## SGD1, Suppressor of glycerol defect protein 1 in Saccharomyces cerevisiae

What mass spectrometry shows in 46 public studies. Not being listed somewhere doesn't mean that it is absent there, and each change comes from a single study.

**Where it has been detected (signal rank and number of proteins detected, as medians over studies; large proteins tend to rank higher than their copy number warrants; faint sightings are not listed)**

• cultured cells  rank 1900 of 3700 (38 studies, middle half 1400 to 2300)

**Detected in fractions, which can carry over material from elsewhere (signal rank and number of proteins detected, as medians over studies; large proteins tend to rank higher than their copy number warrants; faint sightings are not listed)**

• cultured cells, chromatin  rank 400 of 4300 (2 studies, 350 to 460)
• cultured cells, crude membranes  rank 520 of 3500 (1 study)
• cultured cells, ribosomes  rank 400 of 1900 (1 study)
• cultured cells, ER membranes, Rtn1 immunoisolation  rank 470 of 1600 (1 study)
• cultured cells, carbonate-washed membranes  rank 670 of 2900 (1 study)
• cultured cells, nucleus  rank 1000 of 3400 (1 study)

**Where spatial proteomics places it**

• nucleus  yeast cells

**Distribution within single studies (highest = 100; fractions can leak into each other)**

• fractions of cultured cells: ER membranes, Rtn1 immunoisolation 100, crude membranes 58, carbonate-washed membranes 48, whole 34
• fractions of cultured cells: 78,000 g pellet 100, 24,000 g pellet 63, cytosol 43, 12,000 g pellet 39, down to 3,000 g pellet 14

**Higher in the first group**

• 2 h recovery vs YPE growth, wild type [Saccharomyces cerevisiae cells]: 1.9× (n=3)

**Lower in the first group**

• tunicamycin (4 h) vs untreated [wild-type Saccharomyces cerevisiae cells grown in SCD medium]: 3.3× (n=4)
• rpn4 deletion vs wild type, both untreated [wild-type Saccharomyces cerevisiae cells grown in SCD medium]: 2.9× (n=4)
• nitrogen limitation (C/N 50) vs carbon limitation [Saccharomyces cerevisiae chemostat cultures at dilution rate 0.2 per hour]: 1.3× (n=2)
• Zeocin vs untreated, in wild-type cells [chromatin fraction of alpha-factor G1-arrested Saccharomyces cerevisiae cells]: 2× (n=3)
• desiccated and rehydrated soluble fraction vs total lysate [clarified lysate of Saccharomyces cerevisiae BY4742 cells from log-phase culture]: 1.5× (n=3)
• 8 mM DTT (2 h) vs untreated [whole-cell homogenate of Saccharomyces cerevisiae (strain SSY122) cells grown in SCD medium]: 1.6× (n=3)
• 2 ug/ml tunicamycin (3 h) vs untreated [whole-cell homogenate of Saccharomyces cerevisiae (strain SSY122) cells grown in SCD medium]: 2.4× (n=3)

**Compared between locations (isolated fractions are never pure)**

• pellet vs supernatant fraction, unstressed [high-speed sedimentation fractions of cross-linked lysate of Saccharomyces cerevisiae cells expressing Myc-tagged Tpk3]: quantified only in pellet unstressed (n=3)
• Elo3-isolated ER membranes vs whole cell lysate [Saccharomyces cerevisiae cells expressing Elo3 bait grown in SCD complete medium]: 1.8× higher (n=3)
• Rtn1-isolated ER membranes vs whole cell lysate [Saccharomyces cerevisiae cells expressing Rtn1 bait grown in SCD complete medium]: 1.6× higher (n=3)

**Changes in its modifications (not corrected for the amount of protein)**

• S736 and/or S738 and/or T740 phosphorylation (Q06132): starvation vs exponential growth [Saccharomyces cerevisiae BY4741 cells]: quantified only in Exponential (n=2)